Adf1, Transcription factor Adf-1, Drosophila melanogaster [P05552]

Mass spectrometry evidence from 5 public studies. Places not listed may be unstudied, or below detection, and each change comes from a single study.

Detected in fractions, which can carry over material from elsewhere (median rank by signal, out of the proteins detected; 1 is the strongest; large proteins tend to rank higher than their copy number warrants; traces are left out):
L2-4 cells, chromatin: rank 770 of 3400 (1 study)
Kc167 cells, nucleus: rank 800 of 3600 (1 study)
L2-4 cells, final pellet: rank 880 of 3300 (1 study)

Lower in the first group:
dissected guts of adult male Drosophila melanogaster | P. entomophila infection (16 h) vs uninfected | 1.7x (n=5)

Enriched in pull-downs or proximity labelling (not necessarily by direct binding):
nucleic acid affinity pull-downs from lysates of Drosophila melanogaster S2 cells | double-stranded ISD vs single-stranded ISD DNA | 39x (n=3)

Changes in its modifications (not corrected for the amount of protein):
K189 SUMOylation (diGly remnant on lysine) (P05552): ovaries of adult Drosophila melanogaster, Ni-affinity purified and K-GG enriched | 6xHis-SUMO-TR pull-down vs wild-type control pull-down | quantified only in His-SUMO (n=3)